Title: Importin-95 (CTHT_0012280), Chaetomium thermophilum

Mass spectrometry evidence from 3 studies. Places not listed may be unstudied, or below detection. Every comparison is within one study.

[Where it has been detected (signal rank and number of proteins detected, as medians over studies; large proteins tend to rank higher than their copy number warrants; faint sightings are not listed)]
- mycelium  no. 210 of 3700 (1 study)
- cultured cells  no. 460 of 5000 (1 study)

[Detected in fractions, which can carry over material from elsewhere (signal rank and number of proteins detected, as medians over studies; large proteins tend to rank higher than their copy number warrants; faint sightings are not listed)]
- cultured cells, high-molecular-weight SEC fractions  no. 220 of 3000 (1 study)